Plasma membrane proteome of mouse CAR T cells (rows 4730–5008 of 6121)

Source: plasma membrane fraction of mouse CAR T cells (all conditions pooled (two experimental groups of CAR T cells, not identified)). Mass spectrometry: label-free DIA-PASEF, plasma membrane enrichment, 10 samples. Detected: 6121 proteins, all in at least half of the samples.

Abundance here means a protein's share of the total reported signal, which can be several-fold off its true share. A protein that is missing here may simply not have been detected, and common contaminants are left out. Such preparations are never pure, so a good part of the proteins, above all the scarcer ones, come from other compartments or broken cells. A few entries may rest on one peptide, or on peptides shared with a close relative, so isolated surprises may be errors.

Rank	Symbol	Description	Abundance (ppm)	Seen in	Annotated in
4730	Golga4	Golgin subfamily A member 4	9.6	8/10	cytoplasm and Golgi
4731	Dop1b	Protein DOP1B	9.6	10/10	early endosome membrane and Golgi
4732	Rbm38	RNA-binding protein 38	9.5	10/10	cytoplasm and cytosol
4733	Senp1	Sentrin-specific protease 1	9.5	10/10	nucleus and cytoplasm
4734	Mtnd5	NADH-ubiquinone oxidoreductase chain 5	9.5	9/10	mitochondrion
4735	Csgalnact2	Chondroitin sulfate N-acetylgalactosaminyltransferase 2	9.5	10/10	Golgi
4736	Wbp11	WW domain-binding protein 11	9.5	10/10	nucleus and cytoplasm
4737	Hemk2	Methyltransferase HEMK2	9.5	9/10	nucleus
4738	Enoph1	Enolase-phosphatase E1	9.5	9/10	cytoplasm and nucleus
4739	Ccr1	C-C chemokine receptor type 1	9.5	7/10	cell membrane
4740	Hax1	HCLS1-associated protein X-1	9.5	9/10	mitochondrion and endoplasmic reticulum
4741	Mlf2	Myeloid leukemia factor 2	9.5	10/10	cytoplasm and nucleus
4742	Brd4	Bromodomain-containing protein 4	9.5	10/10	nucleus and chromosome
4743	Ptpn5	Tyrosine-protein phosphatase non-receptor type 5	9.5	10/10	endoplasmic reticulum and cytoplasm
4744	St8sia1	Alpha-N-acetylneuraminide alpha-2,8-sialyltransferase	9.5	9/10	Golgi
4745	Rnft1	E3 ubiquitin-protein ligase RNFT1	9.4	10/10	early endosome membrane
4746	Vps51	Vacuolar protein sorting-associated protein 51 homolog	9.4	9/10	Golgi and recycling endosome
4747	Rbm12b2	RNA-binding protein 12B-B	9.4	9/10	
4748	Il24	Interleukin-24	9.4	10/10	secreted
4749	Nup43	Nucleoporin Nup43	9.4	10/10	chromosome and centromere
4750	Arl2	ADP-ribosylation factor-like protein 2	9.4	10/10	mitochondrion and cytoplasm
4751	IntS13	Integrator complex subunit 13	9.4	10/10	nucleus and cytoplasm
4752	Topbp1	DNA topoisomerase 2-binding protein 1	9.4	9/10	nucleus and chromosome
4753	Stambp	STAM-binding protein	9.4	10/10	nucleus and membrane
4754	Ddx28	Probable ATP-dependent RNA helicase DDX28	9.4	9/10	nucleus and mitochondrion
4755	Odf2	Outer dense fiber protein 2	9.4	10/10	cytoplasm and cytoskeleton
4756	Dhdds	Dehydrodolichyl diphosphate synthase complex subunit Dhdds	9.4	10/10	endoplasmic reticulum
4757	Coil	Coilin	9.4	10/10	nucleus and cajal body
4758	Snx19	Sorting nexin-19	9.4	10/10	early endosome membrane and cytoplasmic vesicle membrane
4759	Ammecr1	Nuclear protein AMMECR1	9.4	10/10	nucleus
4760	Dipk2a	Divergent protein kinase domain 2A	9.4	9/10	Golgi and cytoplasmic vesicle
4761	Dctn5	Dynactin subunit 5	9.4	10/10	cytoplasm and cytoskeleton
4762	Sirt7	NAD-dependent protein deacetylase sirtuin-7	9.4	10/10	nucleus and nucleolus
4763	Ifrd1	Interferon-related developmental regulator 1	9.4	10/10	
4764	Nle1	Notchless protein homolog 1	9.4	10/10	nucleus and nucleolus
4765	Senp3	Sentrin-specific protease 3	9.3	10/10	nucleus and nucleolus
4766	Kdm5c	Lysine-specific demethylase 5C	9.3	10/10	nucleus
4767	Odc1	Ornithine decarboxylase	9.3	8/10	
4768	Herc2	E3 ubiquitin-protein ligase HERC2	9.3	10/10	cytoplasm and cytoskeleton
4769	Elp5	Elongator complex protein 5	9.3	10/10	nucleus and cytoplasm
4770	Siva1	Apoptosis regulatory protein Siva	9.3	7/10	cytoplasm and nucleus
4771	Rps6kb1	Ribosomal protein S6 kinase beta-1	9.3	10/10	cytoplasm and synapse
4772	Gpat3	Glycerol-3-phosphate acyltransferase 3	9.3	5/10	endoplasmic reticulum
4773	Rgs10	Regulator of G-protein signaling 10	9.3	10/10	cytoplasm and cytosol
4774	Srgap3	SLIT-ROBO Rho GTPase-activating protein 3	9.3	7/10	
4775	Tango6	Transport and Golgi organization protein 6 homolog	9.3	10/10	membrane
4776	Fam50a	Protein FAM50A	9.3	10/10	nucleus
4777	Polr1c	DNA-directed RNA polymerases I and III subunit RPAC1	9.3	7/10	nucleus and cytoplasm
4778	Bcdin3d	RNA 5'-monophosphate methyltransferase	9.2	10/10	cytoplasm
4779	Trmt61a	tRNA (adenine(58)-N(1))-methyltransferase catalytic subunit TRMT61A	9.2	9/10	nucleus
4780	Trappc9	Trafficking protein particle complex subunit 9	9.2	10/10	Golgi and endoplasmic reticulum
4781	Urb1	Nucleolar pre-ribosomal-associated protein 1	9.2	10/10	nucleus and nucleolus
4782	Nedd1	Protein NEDD1	9.2	10/10	cytoplasm and cytoskeleton
4783	Sec23a	Protein transport protein Sec23A	9.2	10/10	cytoplasmic vesicle and copii-coated vesicle membrane
4784	Nufip1	FMR1-interacting protein NUFIP1	9.2	10/10	nucleus
4785	Nek6	Serine/threonine-protein kinase Nek6	9.2	10/10	cytoplasm and nucleus
4786	Tarbp2	RISC-loading complex subunit TARBP2	9.2	10/10	cytoplasm and perinuclear region
4787	Fbxo3	F-box only protein 3	9.2	10/10	nucleus
4788	Bcl2a1	Bcl-2-related protein A1	9.2	9/10	cytoplasm
4789	Tanc1	Protein TANC1	9.2	10/10	postsynaptic density
4790	Zfyve16	Zinc finger FYVE domain-containing protein 16	9.2	8/10	cytoplasm and early endosome membrane
4791	Nipa2	Magnesium transporter NIPA2	9.2	10/10	cell membrane and early endosome
4792	Urod	Uroporphyrinogen decarboxylase	9.2	10/10	cytoplasm and cytosol
4793	Eml4	Echinoderm microtubule-associated protein-like 4	9.2	10/10	cytoplasm and cytoskeleton
4794	Hacd2	Very-long-chain (3R)-3-hydroxyacyl-CoA dehydratase 2	9.2	10/10	endoplasmic reticulum
4795	Cdt1	DNA replication factor Cdt1	9.2	8/10	nucleus and chromosome
4796	Kif14	Kinesin-like protein KIF14	9.2	10/10	nucleus and cytoplasm
4797	Gtse1	G2 and S phase-expressed protein 1	9.2	10/10	cytoplasm and cytoskeleton
4798	Abcb6	ATP-binding cassette sub-family B member 6	9.1	10/10	cell membrane and mitochondrion
4799	Jmjd6	Bifunctional arginine demethylase and lysyl-hydroxylase JMJD6	9.1	8/10	nucleus and nucleoplasm
4800	P01853	T-cell receptor gamma chain C region C10.5	9.1	5/10	membrane
4801	Map3k11	Mitogen-activated protein kinase kinase kinase 11	9.1	8/10	cytoplasm and cytoskeleton
4802	Pkp4	Plakophilin-4	9.1	8/10	cell junction and desmosome
4803	Znf250	Zinc finger protein 250	9.1	7/10	nucleus
4804	Sesn2	Sestrin-2	9.1	10/10	cytoplasm
4805	Csnk1d	Casein kinase I isoform delta	9.1	10/10	cytoplasm and nucleus
4806	Sparc	SPARC	9.1	10/10	secreted and extracellular space
4807	Cuedc2	CUE domain-containing protein 2	9.1	10/10	cytoplasm and nucleus
4808	Setx	Probable helicase senataxin	9.1	10/10	nucleus and nucleoplasm
4809	Rpap3	RNA polymerase II-associated protein 3	9.1	10/10	
4810	Naa50	N-alpha-acetyltransferase 50	9.1	10/10	cytoplasm and nucleus
4811	Msi2	RNA-binding protein Musashi homolog 2	9.1	9/10	cytoplasm
4812	Gtf2h4	General transcription factor IIH subunit 4	9.1	9/10	nucleus
4813	Arid4a	AT-rich interactive domain-containing protein 4A	9.1	7/10	nucleus
4814	Fam20a	Pseudokinase FAM20A	9.1	9/10	secreted and Golgi
4815	Akr1b8	Aldose reductase-related protein 2	9.1	10/10	cytoplasm
4816	Sirt3	NAD-dependent protein deacetylase sirtuin-3	9.1	10/10	mitochondrion and cytoplasm
4817	Tsc2	Tuberin	9.1	10/10	lysosome and cytoplasm
4818	Selenow	Selenoprotein W	9.1	10/10	cytoplasm
4819	Capn5	Calpain-5	9	10/10	
4820	Tdrkh	Tudor and KH domain-containing protein	9	7/10	cytoplasm and mitochondrion
4821	Acbd5	Acyl-CoA-binding domain-containing protein 5	9	10/10	peroxisome
4822	Rnf31	E3 ubiquitin-protein ligase RNF31	9	10/10	cytoplasm
4823	Slc29a3	Equilibrative nucleoside transporter 3	9	10/10	lysosome and late endosome membrane
4824	Rhbdd2	Rhomboid domain-containing protein 2	9	8/10	Golgi
4825	Polr1f	DNA-directed RNA polymerase I subunit RPA43	9	10/10	nucleus and nucleolus
4826	Syngr3	Synaptogyrin-3	9	6/10	cytoplasmic vesicle and secretory vesicle
4827	Pex19	Peroxisomal biogenesis factor 19	9	10/10	cytoplasm and peroxisome
4828	Ints6	Integrator complex subunit 6	9	10/10	nucleus and chromosome
4829	Dnmt3a	DNA (cytosine-5)-methyltransferase 3A	9	10/10	nucleus and chromosome
4830	Abca3	Phospholipid-transporting ATPase ABCA3	9	10/10	endosome and multivesicular body membrane
4831	Sde2	Splicing regulator SDE2	9	10/10	nucleus and cytoplasm
4832	D2hgdh	D-2-hydroxyglutarate dehydrogenase, mitochondrial	9	7/10	mitochondrion
4833	Ipcef1	Interactor protein for cytohesin exchange factors 1	9	9/10	cytoplasm and cell membrane
4834	Rspry1	RING finger and SPRY domain-containing protein 1	9	8/10	secreted
4835	Rad21	Double-strand-break repair protein rad21 homolog	9	10/10	nucleus and chromosome
4836	Thumpd1	THUMP domain-containing protein 1	9	10/10	
4837	Ptk7	Inactive tyrosine-protein kinase 7	9	9/10	membrane and cell junction
4838	Myadm	Myeloid-associated differentiation marker	8.9	10/10	membrane
4839	Entpd4	Ectonucleoside triphosphate diphosphohydrolase 4	8.9	10/10	cytoplasmic vesicle and autophagosome membrane
4840	Slc35d2	Nucleotide sugar transporter SLC35D2	8.9	10/10	Golgi
4841	Syf2	Pre-mRNA-splicing factor SYF2	8.9	10/10	nucleus
4842	Tmem41a	Transmembrane protein 41A	8.9	10/10	membrane
4843	Jund	Transcription factor JunD	8.9	10/10	nucleus
4844	Ccdc22	Coiled-coil domain-containing protein 22	8.9	10/10	endosome and cytoplasm
4845	Utp4	U3 small nucleolar RNA-associated protein 4 homolog	8.9	10/10	nucleus and nucleolus
4846	Tnrc6c	Trinucleotide repeat-containing gene 6C protein	8.9	8/10	
4847	Gmnn	Geminin	8.9	10/10	cytoplasm and nucleus
4848	Klf13	Krueppel-like factor 13	8.9	10/10	nucleus
4849	Ppp1r7	Protein phosphatase 1 regulatory subunit 7	8.9	10/10	nucleus
4850	Aftph	Aftiphilin	8.9	10/10	cytoplasm and perinuclear region
4851	Adprh	ADP-ribosylhydrolase ARH1	8.9	10/10	
4852	Mapre2	Microtubule-associated protein RP/EB family member 2	8.9	10/10	cytoplasm and cytoskeleton
4853	Gpsm3	G-protein-signaling modulator 3	8.9	8/10	cytoplasm
4854	C1qtnf6	Complement C1q tumor necrosis factor-related protein 6	8.8	10/10	secreted
4855	P0C913	Overexpressed in colon carcinoma 1 protein homolog	8.8	10/10	
4856	Plgrkt	Plasminogen receptor (KT)	8.8	8/10	cell membrane
4857	Sec22a	Vesicle-trafficking protein SEC22a	8.8	7/10	endoplasmic reticulum
4858	Abhd13	Protein ABHD13	8.8	10/10	membrane
4859	Cfap20	Cilia- and flagella-associated protein 20	8.8	8/10	nucleus and cytoplasm
4860	Reep4	Receptor expression-enhancing protein 4	8.8	8/10	endoplasmic reticulum
4861	Angptl3	Angiopoietin-related protein 3	8.8	8/10	secreted and cell projection
4862	Cdca3	Cell division cycle-associated protein 3	8.8	10/10	cytoplasm and cytosol
4863	Med30	Mediator of RNA polymerase II transcription subunit 30	8.8	10/10	nucleus
4864	Irf4	Interferon regulatory factor 4	8.8	10/10	nucleus and cytoplasm
4865	Scaf1	Splicing factor, arginine/serine-rich 19	8.8	7/10	nucleus
4866	Slbp	Histone RNA hairpin-binding protein	8.8	10/10	cytoplasm and nucleus
4867	Glyr1	Cytokine-like nuclear factor N-PAC	8.8	9/10	nucleus and chromosome
4868	Dpy19l3	Protein C-mannosyl-transferase DPY19L3	8.8	6/10	endoplasmic reticulum
4869	Pol	Retrovirus-related Pol polyprotein	8.8	10/10	
4870	Phyh	Phytanoyl-CoA dioxygenase, peroxisomal	8.8	5/10	peroxisome
4871	Exoc6	Exocyst complex component 6	8.8	10/10	cytoplasm and perinuclear region
4872	Gramd1b	Protein Aster-B	8.8	10/10	endoplasmic reticulum and cell membrane
4873	Chpf	Chondroitin sulfate synthase 2	8.8	10/10	Golgi and cytoplasm
4874	Cd36	Platelet glycoprotein 4	8.8	5/10	cell membrane and apical cell membrane
4875	Morc3	MORC family CW-type zinc finger protein 3	8.8	9/10	nucleus and nucleoplasm
4876	Alg3	Dol-P-Man:Man(5)GlcNAc(2)-PP-Dol alpha-1,3-mannosyltransferase	8.7	10/10	endoplasmic reticulum
4877	Angel2	Protein angel homolog 2	8.7	10/10	
4878	Cenpe	Centromere-associated protein E	8.7	10/10	cytoplasm and cytoskeleton
4879	ENSEMBL:ENSBTAP00000033053		8.7	10/10	
4880	Polr1d	DNA-directed RNA polymerases I and III subunit RPAC2	8.7	6/10	nucleus and nucleolus
4881	Sdc3	Syndecan-3	8.7	10/10	cell membrane
4882	Tgm2	Protein-glutamine gamma-glutamyltransferase 2	8.7	10/10	cytoplasm and cytosol
4883	Map4k2	Mitogen-activated protein kinase kinase kinase kinase 2	8.7	9/10	cytoplasm and basolateral cell membrane
4884	Rnf14	E3 ubiquitin-protein ligase RNF14	8.7	10/10	cytoplasm and nucleus
4885	Cactin	Splicing factor Cactin	8.7	8/10	nucleus and cytoplasm
4886	Mrm1	rRNA methyltransferase 1, mitochondrial	8.7	9/10	mitochondrion
4887	Nkap	NF-kappa-B-activating protein	8.7	10/10	nucleus
4888	Ankrd27	Ankyrin repeat domain-containing protein 27	8.7	8/10	early endosome and late endosome
4889	Phrf1	PHD and RING finger domain-containing protein 1	8.7	9/10	
4890	Pilra	Paired immunoglobulin-like type 2 receptor alpha	8.7	10/10	membrane
4891	Krr1	KRR1 small subunit processome component homolog	8.6	10/10	nucleus and nucleolus
4892	Ccne1	G1/S-specific cyclin-E1	8.6	10/10	nucleus
4893	Nde1	Nuclear distribution protein nudE homolog 1	8.6	10/10	cytoplasm and cytoskeleton
4894	Ccs	Copper chaperone for superoxide dismutase	8.6	10/10	cytoplasm
4895	Brcc3	Lys-63-specific deubiquitinase BRCC36	8.6	10/10	nucleus and cytoplasm
4896	Tdp2	Tyrosyl-DNA phosphodiesterase 2	8.6	10/10	nucleus and pml body
4897	Ephx1	Epoxide hydrolase 1	8.6	8/10	microsome membrane and endoplasmic reticulum
4898	Timm8a1	Mitochondrial import inner membrane translocase subunit Tim8 A	8.6	8/10	mitochondrion
4899	Morf4l1	Mortality factor 4-like protein 1	8.6	9/10	nucleus
4900	Mark3	MAP/microtubule affinity-regulating kinase 3	8.6	9/10	cell membrane and cell projection
4901	Pih1d1	PIH1 domain-containing protein 1	8.6	10/10	nucleus
4902	Trim33	E3 ubiquitin-protein ligase TRIM33	8.6	10/10	nucleus
4903	Ipo13	Importin-13	8.6	10/10	cytoplasm and nucleus
4904	Mfsd1	Lysosomal dipeptide transporter MFSD1	8.6	10/10	lysosome
4905	Farp1	FERM, ARHGEF and pleckstrin domain-containing protein 1	8.6	10/10	cell membrane and synapse
4906	Exosc1	Exosome complex component CSL4	8.5	10/10	nucleus and nucleolus
4907	Phpt1	14 kDa phosphohistidine phosphatase	8.5	10/10	cytoplasm
4908	Wdr11	WD repeat-containing protein 11	8.5	9/10	cytoplasm and cytoskeleton
4909	Mbd3	Methyl-CpG-binding domain protein 3	8.5	10/10	nucleus and chromosome
4910	Pgm3	Phosphoacetylglucosamine mutase	8.5	10/10	
4911	Fuca2	Plasma alpha-L-fucosidase	8.5	10/10	secreted
4912	Arl4c	ADP-ribosylation factor-like protein 4C	8.5	10/10	cell projection and filopodium
4913	Nudt16l1	Tudor-interacting repair regulator protein	8.5	8/10	nucleus
4914	Tmem94	Transmembrane protein 94	8.5	8/10	endoplasmic reticulum
4915	Gar1	H/ACA ribonucleoprotein complex subunit 1	8.5	8/10	nucleus and nucleolus
4916	Ppp4r3b	Serine/threonine-protein phosphatase 4 regulatory subunit 3B	8.5	10/10	cytoplasm and cytoskeleton
4917	Gatd1	Glutamine amidotransferase-like class 1 domain-containing protein 1	8.5	10/10	secreted and early endosome
4918	Prpf39	Pre-mRNA-processing factor 39	8.5	8/10	nucleus
4919	Farsa	Phenylalanine--tRNA ligase alpha subunit	8.5	10/10	cytoplasm
4920	Sord	Sorbitol dehydrogenase	8.5	6/10	mitochondrion and cell projection
4921	H2bc21/H2bc26/H2bu2	Histone H2B type 2-E	8.5	8/10	nucleus and chromosome
4922	Samsn1	SAM domain-containing protein SAMSN-1	8.5	10/10	nucleus and cytoplasm
4923	Mrpl53	Large ribosomal subunit protein mL53	8.5	10/10	mitochondrion
4924	Dusp22	Dual specificity protein phosphatase 22	8.5	8/10	cytoplasm
4925	Mettl17	Ribosome assembly protein METTL17, mitochondrial	8.5	6/10	mitochondrion
4926	Setd6	N-lysine methyltransferase SETD6	8.5	8/10	nucleus
4927	Pno1	RNA-binding protein PNO1	8.5	10/10	nucleus and nucleolus
4928	Ankrd16	Ankyrin repeat domain-containing protein 16	8.4	9/10	cytoplasm and nucleus
4929	Blzf1	Golgin-45	8.4	5/10	Golgi
4930	Pdpk1	3-phosphoinositide-dependent protein kinase 1	8.4	10/10	cytoplasm and nucleus
4931	Cnot9	CCR4-NOT transcription complex subunit 9	8.4	10/10	nucleus and cytoplasm
4932	ENSEMBL:ENSBTAP00000025008		8.4	10/10	
4933	Tut4	Terminal uridylyltransferase 4	8.4	10/10	nucleus and cytoplasm
4934	Pdlim5	PDZ and LIM domain protein 5	8.4	10/10	postsynaptic density and presynapse
4935	Arrdc1	Arrestin domain-containing protein 1	8.4	9/10	cell membrane
4936	Cfap298	Cilia- and flagella-associated protein 298	8.4	10/10	cytoplasm and cytoskeleton
4937	Tmem161b	Transmembrane protein 161B	8.4	10/10	cell membrane
4938	Taok2	Serine/threonine-protein kinase TAO2	8.4	9/10	cytoplasmic vesicle membrane and cytoplasm
4939	Plekhg3	Pleckstrin homology domain-containing family G member 3	8.3	10/10	cytoplasm and cytoskeleton
4940	Armh3	Armadillo-like helical domain-containing protein 3	8.3	10/10	Golgi and cytoplasm
4941	ENSEMBL:ENSBTAP00000023402		8.3	10/10	
4942	Cdk19/Cdk8	Cyclin-dependent kinase 19	8.3	10/10	cytoplasm and perinuclear region
4943	Gatad2b	Transcriptional repressor p66-beta	8.3	9/10	nucleus and chromosome
4944	Camk2d	Calcium/calmodulin-dependent protein kinase type II subunit delta	8.3	9/10	cell membrane and sarcolemma
4945	Slc9a7	Sodium/hydrogen exchanger 7	8.3	7/10	Golgi and recycling endosome membrane
4946	Gk	Glycerol kinase	8.3	8/10	mitochondrion and nucleus
4947	Abhd17b	Alpha/beta hydrolase domain-containing protein 17B	8.3	10/10	cell membrane and recycling endosome membrane
4948	Vps39	Vam6/Vps39-like protein	8.3	10/10	cytoplasm and lysosome
4949	Acvr2a	Activin receptor type-2A	8.3	10/10	cell membrane
4950	Parp10	Protein mono-ADP-ribosyltransferase PARP10	8.3	10/10	cytoplasm and nucleus
4951	Tdp1	Tyrosyl-DNA phosphodiesterase 1	8.3	10/10	nucleus and cytoplasm
4952	Chst11	Carbohydrate sulfotransferase 11	8.3	10/10	Golgi
4953	Exosc7	Exosome complex exonuclease RRP42	8.2	10/10	nucleus and nucleolus
4954	Znf638	Zinc finger protein 638	8.2	10/10	nucleus
4955	Cnot10	CCR4-NOT transcription complex subunit 10	8.2	10/10	cytoplasm and nucleus
4956	Flnb	Filamin-B	8.2	9/10	cytoplasm and cell cortex
4957	Ccdc9	Coiled-coil domain-containing protein 9	8.2	8/10	
4958	P01734	T-cell receptor beta chain V region 3H.25	8.2	5/10	
4959	Ctr9	RNA polymerase-associated protein CTR9 homolog	8.2	9/10	nucleus
4960	Tmem234	Transmembrane protein 234	8.2	9/10	membrane
4961	Rpusd4	Pseudouridylate synthase RPUSD4, mitochondrial	8.2	7/10	mitochondrion and nucleus
4962	Fam133b	Protein FAM133B	8.2	9/10	
4963	Rnf40	E3 ubiquitin-protein ligase BRE1B	8.2	10/10	nucleus
4964	Snx18	Sorting nexin-18	8.2	10/10	endomembrane system and endosome membrane
4965	Pdxk	Pyridoxal kinase	8.2	10/10	cytoplasm and cytosol
4966	Bmpr1a	Bone morphogenetic protein receptor type-1A	8.2	10/10	cell membrane and cell surface
4967	Sapcd2	Suppressor APC domain-containing protein 2	8.2	10/10	cytoplasm and nucleus
4968	Dcaf15	DDB1- and CUL4-associated factor 15	8.2	9/10	
4969	Cavin2	Caveolae-associated protein 2	8.2	10/10	cytoplasm and cytosol
4970	Abcg1	ATP-binding cassette sub-family G member 1	8.2	6/10	endoplasmic reticulum and Golgi
4971	Ddx24	ATP-dependent RNA helicase DDX24	8.1	10/10	cytoplasm and nucleus
4972	Mtatp6	ATP synthase F(0) complex subunit a	8.1	10/10	mitochondrion
4973	Lrp5	Low-density lipoprotein receptor-related protein 5	8.1	10/10	membrane and endoplasmic reticulum
4974	Mfap1a/Mfap1b	Microfibrillar-associated protein 1A	8.1	10/10	nucleus
4975	Dnajc15	DnaJ homolog subfamily C member 15	8.1	9/10	mitochondrion
4976	Gpalpp1	GPALPP motifs-containing protein 1	8.1	10/10	
4977	Nxn	Nucleoredoxin	8.1	10/10	cytoplasm and cytosol
4978	Hdac6	Protein deacetylase HDAC6	8.1	10/10	cytoplasm and cytoskeleton
4979	Slc10a7	Sodium/bile acid cotransporter 7	8.1	10/10	cell membrane and endoplasmic reticulum
4980	Ttc5	Tetratricopeptide repeat protein 5	8.1	10/10	nucleus and cytoplasm
4981	Cant1	Soluble calcium-activated nucleotidase 1	8.1	9/10	endoplasmic reticulum and Golgi
4982	Spata13	Spermatogenesis-associated protein 13	8.1	10/10	cytoplasm and cell projection
4983	Pnpo	Pyridoxine-5'-phosphate oxidase	8.1	7/10	
4984	Ube2z	Ubiquitin-conjugating enzyme E2 Z	8.1	10/10	cytoplasm and nucleus
4985	Washc5	WASH complex subunit 5	8.1	10/10	cytoplasm and cytosol
4986	Mplkip	M-phase-specific PLK1-interacting protein	8.1	9/10	nucleus and cytoplasm
4987	Nacc1	Nucleus accumbens-associated protein 1	8.1	10/10	nucleus and cytoplasm
4988	Trappc14	Trafficking protein particle complex subunit 14	8.1	10/10	cytoplasm and cytoskeleton
4989	Maoa	Amine oxidase [flavin-containing] A	8.1	5/10	mitochondrion
4990	Tmem176a	Transmembrane protein 176A	8	10/10	membrane
4991	Ceacam2	Cell adhesion molecule CEACAM2	8	9/10	cell membrane
4992	Icmt	Protein-S-isoprenylcysteine O-methyltransferase	8	10/10	endoplasmic reticulum
4993	Cops5	COP9 signalosome complex subunit 5	8	10/10	cytoplasm and cytosol
4994	C1galt1	Glycoprotein-N-acetylgalactosamine 3-beta-galactosyltransferase 1	8	10/10	membrane
4995	Abi1	Abl interactor 1	8	8/10	cytoplasm and nucleus
4996	Wdr12	Ribosome biogenesis protein WDR12	8	10/10	nucleus and nucleolus
4997	Ndrg1	Protein NDRG1	8	10/10	cytoplasm and cytosol
4998	Scap	Sterol regulatory element-binding protein cleavage-activating protein	8	9/10	endoplasmic reticulum and Golgi
4999	Ndufb6	NADH dehydrogenase [ubiquinone] 1 beta subcomplex subunit 6	8	10/10	mitochondrion
5000	Dennd1a	DENN domain-containing protein 1A	8	9/10	cytoplasmic vesicle and clathrin-coated vesicle membrane
5001	Map3k1	Mitogen-activated protein kinase kinase kinase 1	8	10/10	
5002	Lage3	EKC/KEOPS complex subunit Lage3	7.9	10/10	cytoplasm and nucleus
5003	Abcb10	ATP-binding cassette sub-family B member 10, mitochondrial	7.9	10/10	mitochondrion
5004	Prag1	Inactive tyrosine-protein kinase PRAG1	7.9	10/10	cytoplasm and nucleus
5005	Oit3	Oncoprotein-induced transcript 3 protein	7.9	9/10	nucleus
5006	Ppp1r8	Nuclear inhibitor of protein phosphatase 1	7.9	10/10	nucleus
5007	Mon1b	Vacuolar fusion protein MON1 homolog B	7.9	9/10	
5008	Ap3s1	AP-3 complex subunit sigma-1	7.9	10/10	Golgi and cytoplasmic vesicle membrane